== nusB, Transcription antitermination protein NusB in Pseudomonas putida ==

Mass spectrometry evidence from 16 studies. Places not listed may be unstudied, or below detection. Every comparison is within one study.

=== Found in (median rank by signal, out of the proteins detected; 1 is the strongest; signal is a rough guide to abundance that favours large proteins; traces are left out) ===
cultured cells [no. 740 of 2000 (16 studies, middle half 610 to 820)]

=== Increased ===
Pseudomonas putida KT2440 CRISPRi strains engineered for isoprenol production; CRISPRi PP_0751+PP_0814+PP_4189 vs control strain: 1.6x (n=3)

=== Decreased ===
Pseudomonas putida KT2440 wild-type strain cultures; acetate vs glucose as carbon source: 5.7x (n=3)